Title: hisS (Histidine--tRNA ligase) in Vibrio parahaemolyticus

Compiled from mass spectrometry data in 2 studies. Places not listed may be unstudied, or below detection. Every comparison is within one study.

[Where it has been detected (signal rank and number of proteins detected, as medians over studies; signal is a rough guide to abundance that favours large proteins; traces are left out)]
* biofilm — rank 260 of 1600 (1 study)
* cultured cells — rank 400 of 2200 (1 study)

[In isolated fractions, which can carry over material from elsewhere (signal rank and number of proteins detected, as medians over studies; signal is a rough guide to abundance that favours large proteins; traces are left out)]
* cultured cells, culture medium — rank 110 of 790 (1 study)